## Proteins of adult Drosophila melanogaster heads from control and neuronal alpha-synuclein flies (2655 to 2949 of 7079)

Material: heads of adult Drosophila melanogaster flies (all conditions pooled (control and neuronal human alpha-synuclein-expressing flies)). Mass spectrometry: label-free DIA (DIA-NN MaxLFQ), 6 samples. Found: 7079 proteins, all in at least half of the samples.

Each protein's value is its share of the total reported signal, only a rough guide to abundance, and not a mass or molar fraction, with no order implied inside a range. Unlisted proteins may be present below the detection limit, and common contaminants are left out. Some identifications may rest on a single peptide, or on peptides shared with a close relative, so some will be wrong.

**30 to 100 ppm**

| gene | accession | protein |
| --- | --- | --- |
| Acbp7 | Q9VQI6 | LD25952p |
| Acox3 | B7Z028 | Acyl-coenzyme A oxidase |
| Alas | O18680 | 5-aminolevulinate synthase |
| Alg11 | Q9VP06 | GDP-Man:Man(3)GlcNAc(2)-PP-Dol alpha-1,2-mannosyltransferase |
| Alg7 | Q9VK30 | GlcNAc-1-P transferase |
| alpha-Est5 | A0A0B4K6V8 | Alpha-Esterase-5, isoform B |
| anon-WO0140519.201 | Q7K4G8 | LD40944p |
| anon-WO02059370.23 | Q9VR30 | RE58324p |
| ArfGAP1 | Q9VTX5 | ADP-ribosylation factor GTPase activating protein 1, isoform A |
| Baldspot | Q9VV87 | Very long chain fatty acid elongase 6 |
| Bap55 | Q7K012 | Brahma associated protein 55kD |
| bbc | A0A0B4K7Y4 | Bb in a boxcar, isoform C |
| BcDNA:AT09463 | Q9VDT4 | Uncharacterized protein, isoform A |
| BcDNA:GH04922 | A1ZB93 | Uncharacterized protein, isoform A |
| beag | Q9VHH8 | Beag |
| beg | Q8T3L6 | Probable malonyl-CoA-acyl carrier protein transacylase, mitochondrial |
| BicD | P16568 | Protein bicaudal D |
| Bicra | A0A0B4KI51 | Uncharacterized protein, isoform B |
| bif | M9PHA0 | Bifocal, isoform F |
| bma | A0A6M3Q8Y2 | Black match, isoform H |
| bonsai | Q8WTC1 | Small ribosomal subunit protein uS15m |
| Caper | Q9VM49 | Caper, isoform A |
| Ccm3 | Q9VF70 | Cerebral cavernous malformation 3 |
| CG14043 | Q9VMX1 | KIF-binding protein |
| CG15028 | Q9VXX6 | Uncharacterized protein, isoform B |
| CG15099 | A1ZBE8 | Protein DOP1 homolog |
| CG17141 | Q9VCU5 | Mitochondrial ribosome-associated GTPase 1 |
| CG18419 | Q7KTG6 | Phospholipid-transporting ATPase |
| CG18633 | Q0KI14 | FI03229p |
| CG18661 | Q9VLF6 | UPF0585 protein CG18661 |
| CG2061 | Q9Y0Y7 | LanC-like protein 3 homolog |
| CG2811 | Q9W0Y2 | Putative gamma-glutamylcyclotransferase CG2811 |
| CG30010 | Q8MKL1 | UPF0598 protein CG30010 |
| CG30491;CG30495 | Q7JUS1 | NADP-retinol dehydrogenase |
| CG31460 | Q8INQ7 | Protein KRTCAP2 homolog |
| CG32809 | Q7KW14 | Coiled-coil domain-containing protein CG32809 |
| CG34239 | M9PEU1 | Uncharacterized protein, isoform G |
| CG4646 | A1Z9A2 | UPF0587 protein CG4646 |
| CG5969 | Q9VPE4 | Vacuolar ATPase assembly integral membrane protein VMA21 homolog |
| CG6263 | Q9VK06 | Phospholipid-transporting ATPase |
| cg6961 | Q9VWQ3 | LD35981p |
| cib | O97428 | Ciboulot, isoform A |
| ClC-c | Q9VUY1 | Chloride channel protein |
| cno | Q9VN82 | Canoe, isoform E |
| Coq9 | Q8MKN0 | Ubiquinone biosynthesis protein COQ9, mitochondrial |
| Cpr97Eb | Q9VB81 | Cuticular protein 97Eb |
| cpt | Q8T0S3 |  |
| crq | Q27367 | Protein croquemort |
| CSN1b | Q9VVU5 | COP9 signalosome complex subunit 1b |
| CT27394 | Q9W306 | GEO08256p1 |
| CT35363 | Q59E14 | Neural cell adhesion molecule 2 |
| Ctl2 | Q9VAP3 | Choline transporter-like 2 |
| cu | A8JQX3 | Nocturnin |
| Cul3 | Q8IP45 | Cullin 3, isoform F |
| Cyp12c1 | Q9VVR9 | Probable cytochrome P450 12c1, mitochondrial |
| Cyp4d2 | Q27589 | Cytochrome P450 4d2 |
| Cyp4d20 | Q9W011 | Probable cytochrome P450 4d20 |
| Cyp6a13 | Q9V4U9 | Probable cytochrome P450 6a13 |
| Cyp6a17 | Q9V770 | Probable cytochrome P450 6a17 |
| Cyp6t1 | Q9VRI9 | Probable cytochrome P450 6t1 |
| Cypl | Q9W0Q2 | Peptidyl-prolyl cis-trans isomerase |
| dco | O76324 | Discs overgrown protein kinase |
| Dh44 | Q9VH98 | Diuretic hormone 44, isoform A |
| DIP1 | Q9TW27 | DISCO interacting protein 1, isoform D |
| Dmel\CG10353 | Q76NS2 | Anoctamin |
| Dmel\CG11601 | Q9VPM9 | AT02829p |
| Dmel\CG11737 | Q9VHQ5 | RE12402p |
| Dmel\CG11951 | Q9VAM2 | Aminopeptidase |
| Dmel\CG12025 | Q9W073 | RH22148p |
| Dmel\CG12935 | Q7JW07 | LD08826p |
| Dmel\CG13603 | Q9VCF1 | GH22341p |
| Dmel\CG14442 | Q9W3X2 | Uncharacterized protein, isoform A |
| Dmel\CG14964 | Q9VZT8 | Myomesin and myosin binding protein |
| Dmel\CG15210 | Q9VZ67 | Uncharacterized protein |
| Dmel\CG1572 | Q9VYX8 | LD04844p |
| Dmel\CG1578 | Q8MRI4 | ATP-binding domain-containing protein 4 |
| Dmel\CG16953 | Q9VDK9 | GH12359p |
| Dmel\CG1703 | Q9VYW4 | ATP-binding cassette sub-family F member 1 |
| Dmel\CG17549 | Q9VIX6 | GH19142p |
| Dmel\CG1764 | Q9VYF0 | Dimethylargininase |
| Dmel\CG18549 | Q9VG64 | UNC93-like protein MFSD11 |
| Dmel\CG30048 | A1Z8Z0 | Uncharacterized protein, isoform C |
| Dmel\CG3061 | Q9VFP0 | RH07106p |
| Dmel\CG32544 | Q8IQX3 | Uncharacterized protein, isoform A |
| Dmel\CG34132 | Q0E8V7 | Mitochondrial import inner membrane translocase subunit |
| Dmel\CG3803 | Q9W1F5 | RE54691p |
| Dmel\CG42354 | M9PHV4 | Uncharacterized protein, isoform F |
| Dmel\CG42788 | Q9VFD3 | Uncharacterized protein, isoform B |
| Dmel\CG43795 | A8DY43 | G_PROTEIN_RECEP_F3_4 domain-containing protein |
| Dmel\CG4849 | Q9VAX8 | 116 kDa U5 small nuclear ribonucleoprotein component |
| Dmel\CG5080 | Q7K3E2 | LD34147p |
| Dmel\CG5191 | Q9I7I6 | IP13792p |
| Dmel\CG6195 | Q9VDV2 | AT06125p |
| Dmel\CG6443 | Q9VKR2 | Replication termination factor 2 |
| Dmel\CG6479 | Q9VVF4 | FI08815p |
| Dmel\CG6707 | Q9VT69 | Phosphatidylinositol-4,5-bisphosphate 4-phosphatase |
| Dmel\CG6726 | Q9VCR2 | N-acyl-aliphatic-L-amino acid amidohydrolase |
| Dmel\CG7509 | Q9VZ84 | GH01279p |
| Dmel\CG7523 | Q9VEH2 | Transmembrane protein 192 |
| Dmel\CG7582 | Q9VAJ0 | lysoplasmalogenase |
| Dmel\CG7656 | Q9VUR4 | FI11905p |
| Dmel\CG8360 | Q9VLR3 | Cytidine deaminase |
| Dmel\CG8460 | Q9VLS0 | Chitinase domain-containing protein 1 |
| Dmel\CG8607 | Q9VS44 | Uncharacterized protein |
| Dmel\CG8927 | Q9VEY0 | Uncharacterized protein, isoform C |
| Dmel\CG9135 | Q9VMI5 | CG9135 protein |
| Dmel\CG9330 | Q9VW13 | ATP-binding cassette sub-family F member 3 |
| Dmel\CG9752 | Q9W2I2 | Queuosine salvage protein |
| Dmel\CG9775 | Q9VN39 | RE74585p |
| Dmel\CG9896 | Q9W1W4 | RE45066p |
| Dme_CG7627 | Q9VLN6 | FI20146p1 |
| Dm_2L:23546 | M9PEM2 | Uncharacterized protein, isoform E |
| dock | Q8IPW2 | SH2/SH3 adapter protein dreadlocks |
| dor | Q24314 | Vacuolar protein sorting-associated protein 18 homolog |
| Ect3 | Q9VGE7 | Beta-galactosidase |
| EG:BACR37P7.8 | Q9W5G7 | EG:BACR37P7.8 protein |
| Ehbp1 | A4UZL3 | Eps15 homology domain containing protein-binding protein 1, isoform F |
| eIF1 | Q9VZS3 | Eukaryotic translation initiation factor eIF1 |
| eIF2A | Q9VNX8 | Eukaryotic translation initiation factor 2A |
| Eip63E | M9PE01 | Ecdysone-induced protein 63E, isoform N |
| EMC4 | Q9VNQ3 | ER membrane protein complex subunit 4 |
| Exo70 | Q9VSJ8 | Exocyst complex component 7 |
| fbl | Q9NHN2 | Fumble |
| fmt | M9PEH8 | Fiery mountain, isoform D |
| Fnta | Q9VR31 | Farnesyl transferase alpha, isoform A |
| Fntb | Q9VEV7 | Protein farnesyltransferase subunit beta |
| frm | B7Z0B9 | Farmer, isoform H |
| Frq2 | Q9VWX8 | Frequenin-2 |
| Gal | Q9VMJ5 | Acid beta-galactosidase |
| Gdap2 | Q7JUR6 | Protein GDAP2 homolog |
| gi21430910 | Q86BL8 | DUF229 domain containing protein |
| gry | Q8IRE3 | Trafficking protein particle complex subunit 11 |
| GstD3 | Q9VG97 | Inactive glutathione S-transferase D3 |
| GstD9 | Q9VGA0 | Glutathione S transferase D9, isoform A |
| GstE14 | Q7JYX0 | Glutathione S-transferase E14 |
| Hacd2 | Q9VJX8 | Very-long-chain (3R)-3-hydroxyacyl-CoA dehydratase |
| Hexo1 | Q0E8H9 | Beta-N-acetylhexosaminidase |
| HIPP1 | Q9VPB0 | FI23914p1 |
| Hml | Q9VU94 | Hemolectin, isoform A |
| Hmt-1 | Q9VF20 | Heavy metal tolerance factor 1 |
| HP1b | Q9W396 | FI06908p |
| HPS1 | Q7K3N1 | GH27401p |
| HUWE1 | X2JF73 | HECT-type E3 ubiquitin transferase |
| Ipo9 | Q9VGP4 | Importin-9 |
| IRSp53 | Q8IQE6 | Insulin receptor substrate 53 kDa, isoform A |
| Iswi | Q24368 | Chromatin-remodeling complex ATPase chain Iswi |
| Jhbp1 | Q9VN73 | Juvenile hormone binding protein 1 |
| Kap-alpha1 | O76521 | Importin subunit alpha |
| Kap3 | Q9VZ07 | Kinesin associated protein 3, isoform G |
| l(2)gd1 | Q9VKJ9 | Coiled-coil and C2 domain-containing protein 1-like |
| l(3)72Dp | Q8IQM9 | Folate gamma-glutamyl hydrolase |
| l(3)80Fj | Q7PLL6 | Lethal (3) 80Fj, isoform A |
| l(3)87Df | Q9VG00 | Cytochrome c oxidase assembly protein COX20, mitochondrial |
| Lamp1 | Q9V9S0 | Lysosome-associated membrane glycoprotein 5 |
| Lamtor4 | Q9VZL6 | Ragulator complex protein LAMTOR4 homolog |
| Lipt1 | Q8SX78 | LD05679p |
| List | A1ZBC7 | Transporter |
| lola | Q867Z4 | Longitudinals lacking protein, isoforms F/I/K/T |
| lqfR | Q8IN05 | Telomere length regulation protein TEL2 homolog |
| Lrrk | A0A0B4KHT3 | Non-specific serine/threonine protein kinase |
| Lsm12a | Q9VYR0 | LSM12 homolog A |
| ltl | Q9VS84 | FI03225p |
| Madm | Q9Y0Y6 | Nuclear receptor-binding protein homolog |
| mahe | Q9W3M7 | RNA helicase |
| mbo | Q9GYU8 | Nuclear pore complex protein Nup88 |
| MEP-1 | Q0E8J0 | MEP-1, isoform A |
| mino | Q9Y137 | BcDNA.GH07066 |
| MKP-4 | Q9VWF4 | Dual specificity protein phosphatase MPK-4 |
| Mms19 | Q95U54 | MMS19 nucleotide excision repair protein |
| mop | Q9VUH6 | Myopic |
| Mp | M9ND55 | Multiplexin, isoform R |
| mRpL10 | Q9VPL3 | Large ribosomal subunit protein uL10m |
| mRpL17 | Q9W0S6 | 39S ribosomal protein L17, mitochondrial |
| mRpL28 | Q9VMX0 | Large ribosomal subunit protein bL28m |
| mRpL3 | Q9VXQ0 | Mitochondrial ribosomal protein L3 |
| mRpL30 | Q9W4I3 | 39S ribosomal protein L30, mitochondrial |
| mRpL37 | Q9VGW9 | Large ribosomal subunit protein mL37 |
| mRpL39 | Q9VUJ0 | Large ribosomal subunit protein mL39 |
| mRpL40 | Q9VGP7 | Mitochondrial ribosomal protein L40 |
| mRpL44 | Q9VNC1 | Mitochondrial ribosomal protein L44 |
| mRpL50 | Q9V3E3 | 39S ribosomal protein L50, mitochondrial |
| mRpS16 | Q9V6Y3 | Small ribosomal subunit protein bS16m |
| mRpS17 | Q9W199 | GEO07594p1 |
| mRpS21 | Q8I0J3 | Mitochondrial ribosomal protein S21, isoform A |
| mRpS24 | Q9VCC3 | Small ribosomal subunit protein uS3m |
| mRpS25 | Q9VY28 | Small ribosomal subunit protein mS25 |
| mRpS31 | Q9VUX1 | 28S ribosomal protein S31, mitochondrial |
| mRpS33 | Q9VEV5 | Small ribosomal subunit protein mS33 |
| mRpS7 | Q9VKX4 | Small ribosomal subunit protein uS7m |
| Mtmr6 | Q8MLR7 | Phosphatidylinositol-3-phosphate phosphatase |
| Mul1 | Q9VZJ9 | Mitochondrial E3 ubiquitin protein ligase 1 |
| Mulk | Q9VL10 | Acylglycerol kinase, mitochondrial |
| Naam | Q9VDU7 | nicotinamidase |
| NaPi-III | Q9VTG0 | Phosphate transporter |
| nemy | Q7JR72 | No extended memory, isoform A |
| NKCC | Q9VNC7 | GH09711p |
| nkt | Q8SX06 | GEO08318p1 |
| noi | O46106 | Splicing factor 3A subunit 3 |
| Nubp1 | Q9VJI9 | Cytosolic Fe-S cluster assembly factor Nubp1 homolog |
| Nubp2 | Q9VPD2 | Cytosolic Fe-S cluster assembly factor Nubp2 homolog |
| Nup205 | Q8IQV9 | Nuclear pore complex protein Nup205 |
| Nup43 | Q9VE85 | Nucleoporin 43kD |
| Oatp58Dc | Q9W269 | Solute carrier organic anion transporter family member |
| Oga | Q9VDC9 | O-GlcNAcase |
| Orcokinin | Q9W1F8 | GEO08248p1 |
| orion | Q9W3M4 | LD24308p |
| Ork1 | Q94526 | Open rectifier potassium channel protein 1 |
| osi | Q9VJG4 | Electron transfer flavoprotein regulatory factor 1 homolog |
| OXA1L | Q9Y171 | BcDNA.GH02220 |
| Paip1 | Q7K581 | SD01637p |
| pcm | E1JJR3 | 5'-3' exoribonuclease 1 |
| PCNA2 | Q9VIT0 | Proliferating cell nuclear antigen 2 |
| Pcp | P14484 | Pupal cuticle protein |
| Pcyt1 | Q7K4C7 | choline-phosphate cytidylyltransferase |
| Pde8 | Q6NNF2 | High affinity cAMP-specific and IBMX-insensitive 3',5'-cyclic phosphodiesterase 8 |
| Pde9 | Q9I7S6 | High affinity cGMP-specific 3',5'-cyclic phosphodiesterase 9A |
| Pdzd8 | Q9VYR9 | LD34222p |
| Pex11ab | Q7JZE1 | Peroxin 11 |
| Phf5a | Q9VMC8 | PHD finger-like domain-containing protein 5A |
| Pkn | A1Z7T0 | Serine/threonine-protein kinase N |
| Polr2A | P04052 | DNA-directed RNA polymerase II subunit RPB1 |
| Polr2K | Q6IGE3 | DNA-directed RNA polymerases I, II, and III subunit RPABC4 |
| PpV | Q27884 | Serine/threonine-protein phosphatase 6 catalytic subunit |
| Prip | D3DMU9 | MIP17260p |
| Prp40 | Q9VQK5 | LD24714p |
| PSMG1 | Q9VNI4 | Proteasome assembly chaperone 1 |
| qsm | Q7K3W4 | GH08941p |
| RabGGTa | Q9VN77 | Geranylgeranyl transferase type-2 subunit alpha |
| RabGGTb | Q9XZ68 | Geranylgeranyl transferase type-2 subunit beta |
| Rbsn-5 | Q9VLS5 | LD29542p |
| Rcd-1 | Q7JVP2 | CCR4-NOT transcription complex subunit 9 |
| Rfk | O76206 | Putative riboflavin kinase |
| rho-7 | A1Z8R8 | Presenilins-associated rhomboid-like protein, mitochondrial |
| RhoGAP92B | Q9VDS5 | Rho GTPase-activating protein 92B |
| RhoGAPp190 | Q9VX32 | Rho GTPase-activating protein 190 |
| RNaseX25 | Q9VSC3 | Ribonuclease X25 |
| Roe1 | P48604 | GrpE protein homolog, mitochondrial |
| Rrp46 | Q9VGZ2 | FI06805p |
| S6kII | Q9VR61 | Non-specific serine/threonine protein kinase |
| sals | Q9VGN4 | Sarcomere length short, isoform B |
| SamDC | P91931 | S-adenosylmethionine decarboxylase proenzyme |
| san | Q9NHD5 | Probable N-acetyltransferase san |
| Sbds | Q9VRY5 | Ribosome maturation protein SBDS |
| scf | Q9W0H8 | Reticulocalbin-3 |
| sel | Q7JXF7 | Protein seele |
| Septin1 | P42207 | Septin-1 |
| Sf3a1 | Q9VEP9 | Splicing factor 3A subunit 1 |
| Sf3a2 | Q9VU15 | Splicing factor 3A subunit 2 |
| Sf3b1 | Q9VPR5 | Splicing factor 3b subunit 1, isoform A |
| Sgip1 | Q6AWD5 | AT02057p |
| shop | Q9VWP4 | Sulfite oxidase, mitochondrial |
| Sk1 | Q9VYY8 | sphingosine kinase |
| SKI3 | Q6NNB2 | LP07472p |
| SLC22A | Q9VNX2 | RE69557p |
| Slik | Q9W179 | Sterile20-like kinase, isoform B |
| SMAP | A1Z7K6 | FI20236p1 |
| Snx27 | Q9W486 | LD13361p |
| Sp7 | Q9V3Z2 | Serine protease 7 |
| Spn | M9NFI9 | Spinophilin, isoform J |
| Spn27A | Q9V3N1 | Serine protease inhibitor 27A |
| Srp14 | Q9VDL0 | Signal recognition particle 14 kDa protein |
| Srp54 | Q9VL71 | LD29830p |
| stops | Q9VA06 | Ankyrin repeat and SOCS box protein 17 |
| Tao | Q0KHQ5 | Serine/threonine-protein kinase Tao |
| Tcs3 | Q9VV41 | Probable tRNA N6-adenosine threonylcarbamoyltransferase |
| TfIIB | P29052 | Transcription initiation factor IIB |
| Tim22 | Q8IN78 | Mitochondrial import inner membrane translocase subunit Tim22 |
| Tim23 | Q8MRW1 | SD19278p |
| TM9SF3 | Q9VRN1 | Transmembrane 9 superfamily member |
| Tmem126 | Q9VLM7 | Transmembrane protein 126 |
| Tmem186 | Q059A4 | Transmembrane protein 186 |
| trpl | P48994 | Transient-receptor-potential-like protein |
| TwdlT | Q9VB86 | LP07342p |
| Uba5 | Q9VYY3 | Ubiquitin-like modifier-activating enzyme 5 |
| Ubc6 | P25153 | Ubiquitin-conjugating enzyme E2-17 kDa |
| UbcE2H | Q7JW03 | Ubiquitin-conjugating enzyme E2 H |
| Ugt35A1 | Q9VGS9 | LD21102p |
| unc-13 | H9XVP2 | Unc-13, isoform E |
| Usp1 | Q8I077 | BcDNA.LD22910 |
| Vajk1 | Q9V3G8 | RH73259p |
| verm | E1JI40 | Vermiform, isoform I |
| vig2 | Q9VBX3 | Vig2, isoform B |
| vnc | Q9VT75 | N-terminal amino-acid N(alpha)-acetyltransferase NatA |
| Vps13D | Q9VU08 | Intermembrane lipid transfer protein Vps13D |
| Vps16A | Q9VHG1 | Vacuolar protein sorting-associated protein 16 homolog |
| Vps20 | Q9W236 | Vacuolar protein sorting 20, isoform A |
| Vps37B | Q9VN88 | LD45836p |
| Vps45 | Q9VHB5 | Vacuolar protein sorting-associated protein 45 |
| wb | Q8IP51 | Wing blister, isoform B |
| wds | Q9V3J8 | Protein will die slowly |
| Wnk | M9PGC5 | Serine/threonine-protein kinase Wnk |
| wol | Q9VLQ1 | Dolichyl-phosphate beta-glucosyltransferase |
| yellow-f2 | Q9VG08 | L-dopachrome tautomerase yellow-f2 |
| Zir | Q9VPI9 | LD20667p |
| ZnT86D | Q9VGS1 | LD23375p |